## nlt-1, Non-specific lipid-transfer protein-like 1 in Caenorhabditis elegans

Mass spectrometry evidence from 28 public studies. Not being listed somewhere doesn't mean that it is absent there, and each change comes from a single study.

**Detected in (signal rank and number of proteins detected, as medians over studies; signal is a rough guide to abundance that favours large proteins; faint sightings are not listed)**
- intestine [no. 290 of 2100 (1 study)]
- whole body [no. 500 of 5100 (8 studies, middle half 380 to 720)]
- L4 larva [no. 500 of 3800 (2 studies, 440 to 550)]
- whole organism [no. 590 of 3800 (7 studies, 100 to 1100)]
- whole animal [no. 750 of 4700 (4 studies, 410 to 920)]
- young adult [no. 1000 of 5200 (2 studies, 260 to 1800)]
- adult worm [no. 700 of 2100 (1 study)]
- dauer larva [no. 940 of 3100 (1 study)]
- whole worm [no. 720 of 1400 (1 study)]
- larva [no. 1400 of 3300 (1 study)]
- gravid adult [no. 1500 of 3400 (1 study)]
- gonad [no. 1400 of 2500 (1 study)]

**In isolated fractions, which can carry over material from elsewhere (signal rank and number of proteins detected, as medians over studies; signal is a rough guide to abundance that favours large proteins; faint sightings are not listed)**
- L4 larva, mitochondria [no. 180 of 5900 (1 study)]
- whole-animal lysate, soluble fraction [no. 470 of 4000 (1 study)]
- whole animal, polysomes [no. 580 of 2900 (1 study)]

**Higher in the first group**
- soluble fraction of lysate from non-synchronized hsp-17 deletion Caenorhabditis elegans heated at 37 °C; added Sip1 vs no added chaperone: 1.6x (n=4)

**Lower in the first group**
- single whole adult Caenorhabditis elegans worms; adult day 10 vs adult day 1: 1.9x (n=10)
- single whole adult Caenorhabditis elegans worms; adult day 10 vs adult day 5: 1.5x (n=10)
- insoluble fraction of lysate from non-synchronized hsp-17 deletion Caenorhabditis elegans heated at 37 °C; added Hsp16.2 vs no added chaperone: quantified only in lysate alone (n=4)
- insoluble fraction of lysate from non-synchronized hsp-17 deletion Caenorhabditis elegans heated at 37 °C; added Sip1 vs no added chaperone: quantified only in lysate alone (n=4)
- whole adult C. elegans worms; day 15 vs day 1 of adulthood, wild type: 3.5x (n=4)
- whole adult Caenorhabditis elegans worms fed E. coli HT115; adult day 12 vs adult day 2, both control RNAi: 1.9x (n=5)

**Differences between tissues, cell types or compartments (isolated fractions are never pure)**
- Caenorhabditis elegans; gonad vs intestine, single-worm tissue: 19x lower (n=6)
- Caenorhabditis elegans; gonad vs intestine, tissue pooled from five worms: 32x lower (n=4)
- Caenorhabditis elegans; gonad vs intestine: 28x lower (n=3)